9-Decenoic acid

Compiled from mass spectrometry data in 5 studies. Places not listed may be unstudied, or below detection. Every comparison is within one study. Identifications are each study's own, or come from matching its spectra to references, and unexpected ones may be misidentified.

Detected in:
* feces (Homo sapiens)	2 studies
* blood serum (Homo sapiens)	2 studies
* kidney (Mus musculus)	1 study

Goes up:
* serum of male student race-walking athletes; immediately after race walk vs before race walk: 2-fold (n=19)